Xenopus tropicalis Dolichyl-diphosphooligosaccharide--protein glycosyltransferase subunit 1 (rpn1)

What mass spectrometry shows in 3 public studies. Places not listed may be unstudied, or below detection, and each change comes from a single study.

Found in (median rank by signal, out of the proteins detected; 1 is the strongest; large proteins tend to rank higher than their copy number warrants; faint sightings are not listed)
* embryo | #130 of 1900 (1 study)
* back skin | #270 of 2100 (1 study)
* toe tip with claw | #300 of 2100 (1 study)
* toe tip | #410 of 2300 (1 study)

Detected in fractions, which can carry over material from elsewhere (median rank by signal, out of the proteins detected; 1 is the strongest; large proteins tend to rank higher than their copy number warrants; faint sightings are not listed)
* skin, stratum corneum | #280 of 1200 (1 study)

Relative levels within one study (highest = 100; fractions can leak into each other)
* back skin 100, toe tip with claw 99, toe tip 46

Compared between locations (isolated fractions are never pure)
* clawless outer toe tips vs back skin [Xenopus tropicalis]: 2× lower (n=3)